**Clostridioides difficile CD630_03400 (DUF4132 domain-containing protein) [Q18D80]**

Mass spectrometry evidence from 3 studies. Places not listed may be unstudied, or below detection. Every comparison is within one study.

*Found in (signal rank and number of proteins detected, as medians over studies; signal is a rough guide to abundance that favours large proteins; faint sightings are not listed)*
cultured cells (Clostridioides difficile with Agathobacter rectalis) — rank 440 of 1700 (1 study)
cultured cells — rank 800 of 1600 (3 studies, 710 to 1000)

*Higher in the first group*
co-culture with Agathobacter rectalis vs mono-culture, in Clostridioides difficile 630 grown anaerobically in mGAM medium: 2.1x (n=4)